Title: At1g70570 (Anthranilate phosphoribosyltransferase), Arabidopsis thaliana

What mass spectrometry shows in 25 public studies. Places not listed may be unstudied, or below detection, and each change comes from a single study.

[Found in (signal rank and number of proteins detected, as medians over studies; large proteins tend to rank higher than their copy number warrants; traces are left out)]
  leaf epidermis: rank 930 of 3700 (1 study)
  leaf epidermis (Arabidopsis thaliana with Fusarium graminearum): rank 1400 of 3600 (1 study)
  seed: rank 2600 of 7800 (1 study)
  whole plant: rank 2000 of 4800 (4 studies, 1500 to 3200)
  shoot: rank 2200 of 5000 (2 studies, 2000 to 2300)
  leaf: rank 1800 of 3100 (5 studies, 1100 to 2200)
  seedling: rank 2300 of 4900 (8 studies, middle half 2000 to 2600)
  root: rank 2900 of 6600 (3 studies, 2500 to 4800)
  dry seed: rank 1900 of 2800 (1 study)
  rosette: rank 2300 of 3800 (3 studies, 1600 to 2400)

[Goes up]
  48 h white light vs 0 h (etiolated) [whole seedlings of Arabidopsis thaliana Col-0 grown 3 days in the dark]: 1.7x (n=3)